Ky-2 pretreatment and the metabolome of Arabidopsis thaliana seedlings after 24 h of NaCl stress

Col-0 seedlings grown in liquid medium were pretreated for 24 h with 1 µM Ky-2, a histone deacetylase inhibitor reported to enhance tolerance to high salinity, or left untreated. Both sets were then exposed to 100 mM NaCl for 24 h and profiled whole by gas chromatography-mass spectrometry after trimethylsilyl derivatization.

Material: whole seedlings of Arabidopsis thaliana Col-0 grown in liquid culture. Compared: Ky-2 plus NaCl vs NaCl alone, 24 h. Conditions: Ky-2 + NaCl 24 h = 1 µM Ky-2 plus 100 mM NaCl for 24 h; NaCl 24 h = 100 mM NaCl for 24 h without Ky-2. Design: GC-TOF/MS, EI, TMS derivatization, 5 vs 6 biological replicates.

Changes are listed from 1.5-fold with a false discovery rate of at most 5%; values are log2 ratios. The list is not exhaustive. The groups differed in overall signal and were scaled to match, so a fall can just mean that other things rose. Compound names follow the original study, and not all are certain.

Of 91 compounds compared, 3 were higher and 4 lower in “Ky-2 + NaCl 24 h” than in “NaCl 24 h”.

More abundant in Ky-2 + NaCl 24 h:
Quinic acid | +1.7, 5/5 agree, q=0.05
Valine | +0.8, 5/5 agree, q=0.03
Glucose 6-phosphate | +0.7, 5/5 agree, q=0.05

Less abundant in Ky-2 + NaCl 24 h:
Shikimic acid | -1.3, 5/5 agree, q=0.03
Malic acid | -1.3, 5/5 agree, q=0.05
Isocitric acid | -1.0, 5/5 agree, q=0.05
Fumaric acid | -0.8, 5/5 agree, q=0.05

Quinic acid is the largest increase with Ky-2, together with valine and glucose 6-phosphate. Shikimic, malic, isocitric and fumaric acids are lower, which matches a drop in organic acids of the tricarboxylic acid cycle and in shikimate.